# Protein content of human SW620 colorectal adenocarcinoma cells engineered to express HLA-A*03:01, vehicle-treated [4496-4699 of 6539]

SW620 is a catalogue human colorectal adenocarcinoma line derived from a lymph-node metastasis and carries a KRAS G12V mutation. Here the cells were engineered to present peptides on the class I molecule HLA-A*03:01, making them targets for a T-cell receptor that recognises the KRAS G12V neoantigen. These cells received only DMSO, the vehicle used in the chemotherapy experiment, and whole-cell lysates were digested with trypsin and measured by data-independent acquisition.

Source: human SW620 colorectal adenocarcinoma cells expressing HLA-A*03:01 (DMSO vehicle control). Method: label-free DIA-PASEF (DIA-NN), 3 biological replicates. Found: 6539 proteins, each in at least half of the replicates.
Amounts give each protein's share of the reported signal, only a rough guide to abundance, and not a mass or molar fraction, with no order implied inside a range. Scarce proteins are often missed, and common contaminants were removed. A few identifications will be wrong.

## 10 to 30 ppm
{"Symbol": "AAMDC", "Accession": "Q9H7C9", "Name": "Mth938 domain-containing protein"}
{"Symbol": "ACTR6", "Accession": "Q9GZN1", "Name": "Actin-related protein 6"}
{"Symbol": "ADAP1", "Accession": "O75689", "Name": "Arf-GAP with dual PH domain-containing protein 1"}
{"Symbol": "ADGRE2", "Accession": "Q9UHX3", "Name": "Adhesion G protein-coupled receptor E2"}
{"Symbol": "ALG13", "Accession": "Q9NP73", "Name": "UDP-N-acetylglucosamine transferase subunit ALG13"}
{"Symbol": "ANKH", "Accession": "Q9HCJ1", "Name": "Mineralization regulator ANKH"}
{"Symbol": "APTX", "Accession": "Q7Z2E3", "Name": "Aprataxin"}
{"Symbol": "ARFGEF1", "Accession": "Q9Y6D6", "Name": "Brefeldin A-inhibited guanine nucleotide-exchange protein 1"}
{"Symbol": "ARID4B", "Accession": "Q4LE39", "Name": "AT-rich interactive domain-containing protein 4B"}
{"Symbol": "ARL5B", "Accession": "Q96KC2", "Name": "ADP-ribosylation factor-like protein 5B"}
{"Symbol": "ARRDC1", "Accession": "Q8N5I2", "Name": "Arrestin domain-containing protein 1"}
{"Symbol": "ASXL2", "Accession": "Q76L83", "Name": "Putative Polycomb group protein ASXL2"}
{"Symbol": "ATG16L1", "Accession": "Q676U5", "Name": "Autophagy-related protein 16-1"}
{"Symbol": "BACC1", "Accession": "Q8IXM2", "Name": "BPTF-associated chromatin complex component 1"}
{"Symbol": "BAG1", "Accession": "Q99933", "Name": "BAG family molecular chaperone regulator 1"}
{"Symbol": "BANP", "Accession": "Q8N9N5", "Name": "Protein BANP"}
{"Symbol": "BCAS3", "Accession": "Q9H6U6", "Name": "BCAS3 microtubule associated cell migration factor"}
{"Symbol": "BMI1", "Accession": "P35226", "Name": "Polycomb complex protein BMI-1"}
{"Symbol": "BRD2", "Accession": "P25440", "Name": "Bromodomain-containing protein 2"}
{"Symbol": "BTG1", "Accession": "P62324", "Name": "Protein BTG1"}
{"Symbol": "C5orf22", "Accession": "Q49AR2", "Name": "UPF0489 protein C5orf22"}
{"Symbol": "CCDC22", "Accession": "O60826", "Name": "Coiled-coil domain-containing protein 22"}
{"Symbol": "CDC42EP1", "Accession": "Q00587", "Name": "Cdc42 effector protein 1"}
{"Symbol": "CDC45", "Accession": "O75419", "Name": "Cell division control protein 45 homolog"}
{"Symbol": "CENATAC", "Accession": "Q86UT8", "Name": "Centrosomal AT-AC splicing factor"}
{"Symbol": "CEP97", "Accession": "Q8IW35", "Name": "Centrosomal protein of 97 kDa"}
{"Symbol": "CHPF", "Accession": "Q8IZ52", "Name": "Chondroitin sulfate synthase 2"}
{"Symbol": "CIAO2B", "Accession": "Q9Y3D0", "Name": "Cytosolic iron-sulfur assembly component 2B"}
{"Symbol": "CNNM3", "Accession": "Q8NE01", "Name": "Metal transporter CNNM3"}
{"Symbol": "COA1", "Accession": "Q9GZY4", "Name": "Cytochrome c oxidase assembly factor 1 homolog"}
{"Symbol": "COA3", "Accession": "Q9Y2R0", "Name": "Cytochrome c oxidase assembly factor 3 homolog, mitochondrial"}
{"Symbol": "COG6", "Accession": "Q9Y2V7", "Name": "Conserved oligomeric Golgi complex subunit 6"}
{"Symbol": "COMMD9", "Accession": "Q9P000", "Name": "COMM domain-containing protein 9"}
{"Symbol": "COQ7", "Accession": "Q99807", "Name": "NADPH-dependent 3-demethoxyubiquinone 3-hydroxylase, mitochondrial"}
{"Symbol": "COX19", "Accession": "Q49B96", "Name": "Cytochrome c oxidase assembly protein COX19"}
{"Symbol": "COX7C", "Accession": "P15954", "Name": "Cytochrome c oxidase subunit 7C, mitochondrial"}
{"Symbol": "CPNE2", "Accession": "Q96FN4", "Name": "Copine-2"}
{"Symbol": "CRIP1", "Accession": "P50238", "Name": "Cysteine-rich protein 1"}
{"Symbol": "CSNK1E", "Accession": "P49674", "Name": "Casein kinase I isoform epsilon"}
{"Symbol": "CXADR", "Accession": "P78310", "Name": "Coxsackievirus and adenovirus receptor"}
{"Symbol": "D2HGDH", "Accession": "Q8N465", "Name": "D-2-hydroxyglutarate dehydrogenase, mitochondrial"}
{"Symbol": "DAXX", "Accession": "Q9UER7", "Name": "Death domain-associated protein 6"}
{"Symbol": "DHRS7B", "Accession": "Q6IAN0", "Name": "Dehydrogenase/reductase SDR family member 7B"}
{"Symbol": "DHX35", "Accession": "Q9H5Z1", "Name": "Probable ATP-dependent RNA helicase DHX35"}
{"Symbol": "DICER1", "Accession": "Q9UPY3", "Name": "Endoribonuclease Dicer"}
{"Symbol": "DMTN", "Accession": "Q08495", "Name": "Dematin"}
{"Symbol": "DOCK9", "Accession": "Q9BZ29", "Name": "Dedicator of cytokinesis protein 9"}
{"Symbol": "EHMT2", "Accession": "Q96KQ7", "Name": "Histone-lysine N-methyltransferase EHMT2"}
{"Symbol": "ELF1", "Accession": "P32519", "Name": "ETS-related transcription factor Elf-1"}
{"Symbol": "ELMOD2", "Accession": "Q8IZ81", "Name": "ELMO domain-containing protein 2"}
{"Symbol": "ELP5", "Accession": "Q8TE02", "Name": "Elongator complex protein 5"}
{"Symbol": "ERBIN", "Accession": "Q96RT1", "Name": "Erbin"}
{"Symbol": "ERLEC1", "Accession": "Q96DZ1", "Name": "Endoplasmic reticulum lectin 1"}
{"Symbol": "FAM120C", "Accession": "Q9NX05", "Name": "Constitutive coactivator of PPAR-gamma-like protein 2"}
{"Symbol": "FAM76B", "Accession": "Q5HYJ3", "Name": "Protein FAM76B"}
{"Symbol": "FASTKD3", "Accession": "Q14CZ7", "Name": "FAST kinase domain-containing protein 3, mitochondrial"}
{"Symbol": "FBXO7", "Accession": "Q9Y3I1", "Name": "F-box only protein 7"}
{"Symbol": "FKBP7", "Accession": "Q9Y680", "Name": "Peptidyl-prolyl cis-trans isomerase FKBP7"}
{"Symbol": "FN3K", "Accession": "Q9H479", "Name": "Fructosamine-3-kinase"}
{"Symbol": "FNTB", "Accession": "P49356", "Name": "Protein farnesyltransferase subunit beta"}
{"Symbol": "FOSL1", "Accession": "P15407", "Name": "Fos-related antigen 1"}
{"Symbol": "FSAF1", "Accession": "Q8NDD1", "Name": "40S small subunit processome assembly factor 1"}
{"Symbol": "GALM", "Accession": "Q96C23", "Name": "Galactose mutarotase"}
{"Symbol": "GGPS1", "Accession": "O95749", "Name": "Geranylgeranyl pyrophosphate synthase"}
{"Symbol": "GNAQ", "Accession": "P50148", "Name": "Guanine nucleotide-binding protein G(q) subunit alpha"}
{"Symbol": "GOLGA4", "Accession": "Q13439", "Name": "Golgin subfamily A member 4"}
{"Symbol": "GOLPH3L", "Accession": "Q9H4A5", "Name": "Golgi phosphoprotein 3-like"}
{"Symbol": "GPS2", "Accession": "Q13227", "Name": "G protein pathway suppressor 2"}
{"Symbol": "GTF3C6", "Accession": "Q969F1", "Name": "General transcription factor 3C polypeptide 6"}
{"Symbol": "HDAC3", "Accession": "O15379", "Name": "Histone deacetylase 3"}
{"Symbol": "HELZ2", "Accession": "Q9BYK8", "Name": "3'-5' exoribonuclease HELZ2"}
{"Symbol": "HGFAC", "Accession": "Q04756", "Name": "Hepatocyte growth factor activator serine protease"}
{"Symbol": "HIF1AN", "Accession": "Q9NWT6", "Name": "Hypoxia-inducible factor 1-alpha inhibitor"}
{"Symbol": "HPS6", "Accession": "Q86YV9", "Name": "BLOC-2 complex member HPS6"}
{"Symbol": "ICA1", "Accession": "Q05084", "Name": "Islet cell autoantigen 1"}
{"Symbol": "IDI1", "Accession": "Q13907", "Name": "Isopentenyl-diphosphate Delta-isomerase 1"}
{"Symbol": "IFIT5", "Accession": "Q13325", "Name": "Interferon-induced protein with tetratricopeptide repeats 5"}
{"Symbol": "INTS2", "Accession": "Q9H0H0", "Name": "Integrator complex subunit 2"}
{"Symbol": "ITGAV", "Accession": "P06756", "Name": "Integrin alpha-V"}
{"Symbol": "JPH1", "Accession": "Q9HDC5", "Name": "Junctophilin-1"}
{"Symbol": "JUN", "Accession": "P05412", "Name": "Transcription factor Jun"}
{"Symbol": "KAT8", "Accession": "Q9H7Z6", "Name": "Histone acetyltransferase KAT8"}
{"Symbol": "KIDINS220", "Accession": "Q9ULH0", "Name": "Kinase D-interacting substrate of 220 kDa"}
{"Symbol": "KLK6", "Accession": "Q92876", "Name": "Kallikrein-6"}
{"Symbol": "LNPK", "Accession": "Q9C0E8", "Name": "Endoplasmic reticulum junction formation protein lunapark"}
{"Symbol": "LRRC41", "Accession": "Q15345", "Name": "Leucine-rich repeat-containing protein 41"}
{"Symbol": "LRRC8A", "Accession": "Q8IWT6", "Name": "Volume-regulated anion channel subunit LRRC8A"}
{"Symbol": "MAGEB2", "Accession": "O15479", "Name": "Melanoma-associated antigen B2"}
{"Symbol": "MAP2K7", "Accession": "O14733", "Name": "Dual specificity mitogen-activated protein kinase kinase 7"}
{"Symbol": "MARCHF5", "Accession": "Q9NX47", "Name": "E3 ubiquitin-protein ligase MARCHF5"}
{"Symbol": "MARK3", "Accession": "P27448", "Name": "MAP/microtubule affinity-regulating kinase 3"}
{"Symbol": "MBLAC2", "Accession": "Q68D91", "Name": "Acyl-coenzyme A thioesterase MBLAC2"}
{"Symbol": "MCM3AP", "Accession": "O60318", "Name": "Germinal-center associated nuclear protein"}
{"Symbol": "METTL14", "Accession": "Q9HCE5", "Name": "N(6)-adenosine-methyltransferase non-catalytic subunit METTL14"}
{"Symbol": "METTL17", "Accession": "Q9H7H0", "Name": "Ribosome assembly protein METTL17, mitochondrial"}
{"Symbol": "MFN2", "Accession": "O95140", "Name": "Mitofusin-2"}
{"Symbol": "MIER1", "Accession": "Q8N108", "Name": "Mesoderm induction early response protein 1"}
{"Symbol": "MITD1", "Accession": "Q8WV92", "Name": "MIT domain-containing protein 1"}
{"Symbol": "MON2", "Accession": "Q7Z3U7", "Name": "Protein MON2 homolog"}
{"Symbol": "MSTO1", "Accession": "Q9BUK6", "Name": "Protein misato homolog 1"}
{"Symbol": "MVB12A", "Accession": "Q96EY5", "Name": "Multivesicular body subunit 12A"}
{"Symbol": "MYT1L", "Accession": "Q9UL68", "Name": "Myelin transcription factor 1-like protein"}
{"Symbol": "NAA30", "Accession": "Q147X3", "Name": "N-alpha-acetyltransferase 30"}
{"Symbol": "NAA35", "Accession": "Q5VZE5", "Name": "N-alpha-acetyltransferase 35, NatC auxiliary subunit"}
{"Symbol": "NAT14", "Accession": "Q8WUY8", "Name": "Probable N-acetyltransferase 14"}
{"Symbol": "NDUFAF6", "Accession": "Q330K2", "Name": "NADH dehydrogenase (ubiquinone) complex I, assembly factor 6"}
{"Symbol": "NFAT5", "Accession": "O94916", "Name": "Nuclear factor of activated T-cells 5"}
{"Symbol": "NFX1", "Accession": "Q12986", "Name": "Transcriptional repressor NF-X1"}
{"Symbol": "NMNAT1", "Accession": "Q9HAN9", "Name": "Nicotinamide/nicotinic acid mononucleotide adenylyltransferase 1"}
{"Symbol": "NOL4L", "Accession": "Q96MY1", "Name": "Nucleolar protein 4-like"}
{"Symbol": "NSMCE2", "Accession": "Q96MF7", "Name": "E3 SUMO-protein ligase NSE2"}
{"Symbol": "NSRP1", "Accession": "Q9H0G5", "Name": "Nuclear speckle splicing regulatory protein 1"}
{"Symbol": "NT5C3B", "Accession": "Q969T7", "Name": "7-methylguanosine phosphate-specific 5'-nucleotidase"}
{"Symbol": "NUF2", "Accession": "Q9BZD4", "Name": "Kinetochore protein Nuf2"}
{"Symbol": "NUSAP1", "Accession": "Q9BXS6", "Name": "Nucleolar and spindle-associated protein 1"}
{"Symbol": "OAS3", "Accession": "Q9Y6K5", "Name": "2'-5'-oligoadenylate synthase 3"}
{"Symbol": "OSBPL2", "Accession": "Q9H1P3", "Name": "Oxysterol-binding protein-related protein 2"}
{"Symbol": "OXSM", "Accession": "Q9NWU1", "Name": "3-oxoacyl-[acyl-carrier-protein] synthase, mitochondrial"}
{"Symbol": "PANK1", "Accession": "Q8TE04", "Name": "Pantothenate kinase 1"}
{"Symbol": "PANK4", "Accession": "Q9NVE7", "Name": "4'-phosphopantetheine phosphatase"}
{"Symbol": "PAPOLG", "Accession": "Q9BWT3", "Name": "Poly(A) polymerase gamma"}
{"Symbol": "PCF11", "Accession": "O94913", "Name": "Pre-mRNA cleavage complex 2 protein Pcf11"}
{"Symbol": "PDLIM4", "Accession": "P50479", "Name": "PDZ and LIM domain protein 4"}
{"Symbol": "PEX1", "Accession": "O43933", "Name": "Peroxisomal ATPase PEX1"}
{"Symbol": "PEX11B", "Accession": "O96011", "Name": "Peroxisomal membrane protein 11B"}
{"Symbol": "PFDN6", "Accession": "O15212", "Name": "Prefoldin subunit 6"}
{"Symbol": "PHKA1", "Accession": "P46020", "Name": "Phosphorylase b kinase regulatory subunit alpha, skeletal muscle isoform"}
{"Symbol": "PIK3C3", "Accession": "Q8NEB9", "Name": "Phosphatidylinositol 3-kinase catalytic subunit type 3"}
{"Symbol": "PIP4K2A", "Accession": "P48426", "Name": "Phosphatidylinositol 5-phosphate 4-kinase type-2 alpha"}
{"Symbol": "PLEKHA1", "Accession": "Q9HB21", "Name": "Pleckstrin homology domain-containing family A member 1"}
{"Symbol": "PLPP6", "Accession": "Q8IY26", "Name": "Polyisoprenoid diphosphate/phosphate phosphohydrolase PLPP6"}
{"Symbol": "PMS2", "Accession": "P54278", "Name": "Mismatch repair endonuclease PMS2"}
{"Symbol": "PODXL", "Accession": "O00592", "Name": "Podocalyxin"}
{"Symbol": "POLR3C", "Accession": "Q9BUI4", "Name": "DNA-directed RNA polymerase III subunit RPC3"}
{"Symbol": "PRPF39", "Accession": "Q86UA1", "Name": "Pre-mRNA-processing factor 39"}
{"Symbol": "PSMG4", "Accession": "Q5JS54", "Name": "Proteasome assembly chaperone 4"}
{"Symbol": "RAB23", "Accession": "Q9ULC3", "Name": "Ras-related protein Rab-23"}
{"Symbol": "RABIF", "Accession": "P47224", "Name": "Guanine nucleotide exchange factor MSS4"}
{"Symbol": "RALGAPB", "Accession": "Q86X10", "Name": "Ral GTPase-activating protein subunit beta"}
{"Symbol": "RB1CC1", "Accession": "Q8TDY2", "Name": "RB1-inducible coiled-coil protein 1"}
{"Symbol": "RBM38", "Accession": "Q9H0Z9", "Name": "RNA-binding protein 38"}
{"Symbol": "RBM6", "Accession": "P78332", "Name": "RNA-binding protein 6"}
{"Symbol": "RDH14", "Accession": "Q9HBH5", "Name": "Retinol dehydrogenase 14"}
{"Symbol": "RGPD3", "Accession": "A6NKT7", "Name": "RanBP2-like and GRIP domain-containing protein 3"}
{"Symbol": "RIOK2", "Accession": "Q9BVS4", "Name": "Serine/threonine-protein kinase RIO2"}
{"Symbol": "RNF121", "Accession": "Q9H920", "Name": "E3 ubiquitin ligase RNF121"}
{"Symbol": "RNF123", "Accession": "Q5XPI4", "Name": "E3 ubiquitin-protein ligase RNF123"}
{"Symbol": "ROCK2", "Accession": "O75116", "Name": "Rho-associated protein kinase 2"}
{"Symbol": "RSRC1", "Accession": "Q96IZ7", "Name": "Serine/Arginine-related protein 53"}
{"Symbol": "SDF2", "Accession": "Q99470", "Name": "Stromal cell-derived factor 2"}
{"Symbol": "SEC14L4", "Accession": "Q9UDX3", "Name": "SEC14-like protein 4"}
{"Symbol": "SEC24B", "Accession": "O95487", "Name": "Protein transport protein Sec24B"}
{"Symbol": "SIPA1L3", "Accession": "O60292", "Name": "Signal-induced proliferation-associated 1-like protein 3"}
{"Symbol": "SLC25A33", "Accession": "Q9BSK2", "Name": "Solute carrier family 25 member 33"}
{"Symbol": "SLC27A4", "Accession": "Q6P1M0", "Name": "Long-chain fatty acid transport protein 4"}
{"Symbol": "SLC33A1", "Accession": "O00400", "Name": "Acetyl-coenzyme A transporter 1"}
{"Symbol": "SLC43A1", "Accession": "O75387", "Name": "Large neutral amino acids transporter small subunit 3"}
{"Symbol": "SLC5A6", "Accession": "Q9Y289", "Name": "Sodium-dependent multivitamin transporter"}
{"Symbol": "SMG9", "Accession": "Q9H0W8", "Name": "Nonsense-mediated mRNA decay factor SMG9"}
{"Symbol": "SMIM20", "Accession": "Q8N5G0", "Name": "Small integral membrane protein 20"}
{"Symbol": "SMYD2", "Accession": "Q9NRG4", "Name": "N-lysine methyltransferase SMYD2"}
{"Symbol": "SNIP1", "Accession": "Q8TAD8", "Name": "Smad nuclear-interacting protein 1"}
{"Symbol": "SP1", "Accession": "P08047", "Name": "Transcription factor Sp1"}
{"Symbol": "SP3", "Accession": "Q02447", "Name": "Transcription factor Sp3"}
{"Symbol": "SPAST", "Accession": "Q9UBP0", "Name": "Spastin"}
{"Symbol": "SPRED2", "Accession": "Q7Z698", "Name": "Sprouty-related, EVH1 domain-containing protein 2"}
{"Symbol": "SSH3", "Accession": "Q8TE77", "Name": "Protein phosphatase Slingshot homolog 3"}
{"Symbol": "STEAP2", "Accession": "Q8NFT2", "Name": "Metalloreductase STEAP2"}
{"Symbol": "STRIP1", "Accession": "Q5VSL9", "Name": "Striatin-interacting protein 1"}
{"Symbol": "STX12", "Accession": "Q86Y82", "Name": "Syntaxin-12"}
{"Symbol": "SULT1A1", "Accession": "P50225", "Name": "Sulfotransferase 1A1"}
{"Symbol": "TACC2", "Accession": "O95359", "Name": "Transforming acidic coiled-coil-containing protein 2"}
{"Symbol": "TADA3", "Accession": "O75528", "Name": "Transcriptional adapter 3"}
{"Symbol": "TAF1B", "Accession": "Q53T94", "Name": "TATA box-binding protein-associated factor RNA polymerase I subunit B"}
{"Symbol": "TAF4", "Accession": "O00268", "Name": "Transcription initiation factor TFIID subunit 4"}
{"Symbol": "TARBP2", "Accession": "Q15633", "Name": "RISC-loading complex subunit TARBP2"}
{"Symbol": "TAX1BP1", "Accession": "Q86VP1", "Name": "Tax1-binding protein 1"}
{"Symbol": "TBCEL", "Accession": "Q5QJ74", "Name": "Tubulin-specific chaperone cofactor E-like protein"}
{"Symbol": "TCF25", "Accession": "Q9BQ70", "Name": "Ribosome quality control complex subunit TCF25"}
{"Symbol": "TLK1", "Accession": "Q9UKI8", "Name": "Serine/threonine-protein kinase tousled-like 1"}
{"Symbol": "TMEM59", "Accession": "Q9BXS4", "Name": "Transmembrane protein 59"}
{"Symbol": "TMEM68", "Accession": "Q96MH6", "Name": "DGAT1/2-independent enzyme synthesizing storage lipids"}
{"Symbol": "TMUB1", "Accession": "Q9BVT8", "Name": "Transmembrane and ubiquitin-like domain-containing protein 1"}
{"Symbol": "TNFRSF10B", "Accession": "O14763", "Name": "Tumor necrosis factor receptor superfamily member 10B"}
{"Symbol": "TOR1AIP2", "Accession": "Q8NFQ8", "Name": "Torsin-1A-interacting protein 2"}
{"Symbol": "TRAFD1", "Accession": "O14545", "Name": "TRAF-type zinc finger domain-containing protein 1"}
{"Symbol": "TRIP10", "Accession": "Q15642", "Name": "Cdc42-interacting protein 4"}
{"Symbol": "TRMU", "Accession": "O75648", "Name": "Mitochondrial tRNA-specific 2-thiouridylase 1"}
{"Symbol": "TRPV2", "Accession": "Q9Y5S1", "Name": "Transient receptor potential cation channel subfamily V member 2"}
{"Symbol": "TSEN15", "Accession": "Q8WW01", "Name": "tRNA-splicing endonuclease subunit Sen15"}
{"Symbol": "TSPAN15", "Accession": "O95858", "Name": "Tetraspanin-15"}
{"Symbol": "ULBP2", "Accession": "Q9BZM5", "Name": "UL16-binding protein 2"}
{"Symbol": "VARS2", "Accession": "Q5ST30", "Name": "Valine--tRNA ligase, mitochondrial"}
{"Symbol": "VPS41", "Accession": "P49754", "Name": "Vacuolar protein sorting-associated protein 41 homolog"}
{"Symbol": "WIPI2", "Accession": "Q9Y4P8", "Name": "WD repeat domain phosphoinositide-interacting protein 2"}
{"Symbol": "ZBED5", "Accession": "Q49AG3", "Name": "Zinc finger BED domain-containing protein 5"}
{"Symbol": "ZC3H13", "Accession": "Q5T200", "Name": "Zinc finger CCCH domain-containing protein 13"}
{"Symbol": "ZFAND6", "Accession": "Q6FIF0", "Name": "AN1-type zinc finger protein 6"}
{"Symbol": "ZGPAT", "Accession": "Q8N5A5", "Name": "Zinc finger CCCH-type with G patch domain-containing protein"}
{"Symbol": "ZMYM2", "Accession": "Q9UBW7", "Name": "Zinc finger MYM-type protein 2"}
{"Symbol": "ZNF143", "Accession": "P52747", "Name": "Zinc finger protein 143"}
{"Symbol": "ZNF280C", "Accession": "Q8ND82", "Name": "Zinc finger protein 280C"}
{"Symbol": "ZNF346", "Accession": "Q9UL40", "Name": "Zinc finger protein 346"}
{"Symbol": "ZNF384", "Accession": "Q8TF68", "Name": "Zinc finger protein 384"}